FKBP3 peptidylprolyl isomerase, Equus caballus

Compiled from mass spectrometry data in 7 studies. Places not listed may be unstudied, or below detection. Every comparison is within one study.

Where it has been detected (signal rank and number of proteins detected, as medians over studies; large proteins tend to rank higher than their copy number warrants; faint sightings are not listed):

- myofibroblasts [#390 of 3200 (1 study)]
- endometrium [#330 of 2000 (1 study)]
- left ventricle [#520 of 3600 (2 studies, 400 to 640)]
- right ventricle [#680 of 4600 (1 study)]
- left atrium [#630 of 3100 (3 studies, 180 to 660)]
- right atrium [#750 of 3900 (2 studies, 600 to 900)]
- articular cartilage [#710 of 3000 (1 study)]
- superficial digital flexor tendon [#910 of 4600 (1 study)]
- common digital extensor tendon [#970 of 3800 (1 study)]
- deep digital flexor tendon [#1000 of 3900 (1 study)]